# Felis catus ACAA2 Acetyl-CoA acyltransferase 2 [A0A337SK35]

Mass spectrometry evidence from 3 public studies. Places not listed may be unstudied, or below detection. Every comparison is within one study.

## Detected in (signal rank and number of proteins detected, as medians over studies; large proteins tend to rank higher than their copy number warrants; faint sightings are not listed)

* renal cortex; no. 36 of 2600 (1 study)
* renal medulla; no. 69 of 2400 (1 study)
* oocytes; no. 260 of 3200 (1 study)
* adipose tissue; no. 96 of 350 (1 study)
* skeletal muscle; no. 310 of 2100 (1 study)
* connective tissue; no. 780 of 1800 (1 study)